**SPCC794.10 – Probable UTP--glucose-1-phosphate uridylyltransferase, Schizosaccharomyces pombe**

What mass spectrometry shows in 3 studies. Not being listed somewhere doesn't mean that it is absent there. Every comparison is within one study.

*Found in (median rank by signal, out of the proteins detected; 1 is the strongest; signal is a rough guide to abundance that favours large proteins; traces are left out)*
• cultured cells | rank 2000 of 3600 (1 study)

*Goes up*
• thiamine (4 h, slp1 repression) vs 0 h — fission yeast p41-nmt1:slp1 cells grown in EMM — 1.8× (n=4)
• thiamine (5 h, slp1 repression) vs 0 h — fission yeast p41-nmt1:slp1 cells grown in EMM — 2.2× (n=4)
• thiamine (6 h, slp1 repression) vs 0 h — fission yeast p41-nmt1:slp1 cells grown in EMM — 2× (n=4)
• phosphate-free medium for 8 h vs before starvation — Schizosaccharomyces pombe whole-cell lysates — 1.3×
• phosphate-free medium for 12 h vs before starvation — Schizosaccharomyces pombe whole-cell lysates — 1.3×